Homo sapiens HIST1H1E Histone cluster 1, H1e

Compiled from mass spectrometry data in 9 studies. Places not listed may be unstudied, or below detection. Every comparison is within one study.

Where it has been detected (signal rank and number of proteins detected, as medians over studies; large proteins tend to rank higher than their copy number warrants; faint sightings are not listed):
• NALM-6 cells	#170 of 8100 (1 study)
• LM2 cells	#4500 of 7400 (1 study)

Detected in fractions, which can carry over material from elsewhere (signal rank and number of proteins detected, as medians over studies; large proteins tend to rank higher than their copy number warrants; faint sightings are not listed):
• UL3 cells, acid-soluble proteins	#1 of 340 (1 study)
• kidney organoids, extracellular matrix	#8 of 3500 (1 study)
• RPE-1 cells, cell-derived extracellular matrix	#11 of 1200 (1 study)
• kidney tubulointerstitium, extracellular matrix-enriched fraction	#16 of 1500 (1 study)
• glomerulus, extracellular matrix-enriched fraction	#24 of 1100 (1 study)
• monocyte-derived macrophages, cell surface	#58 of 890 (1 study)
• kidney tubulointerstitium, cellular fraction	#160 of 2000 (1 study)
• glomerulus, cellular fraction	#330 of 2300 (1 study)

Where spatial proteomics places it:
• nucleus	NCI-H1975 cells, NCI-H2009 cells

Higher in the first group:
• human CRL-1620 brain cancer cells; Plasmax vs EMEM culture medium: 2.9-fold (n=3)

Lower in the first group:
• pancreatic cells differentiated in vitro from human embryonic stem cell line HUES8; day 59 duct-like organoids vs day 13 pancreatic progenitors: 1.7-fold (n=3)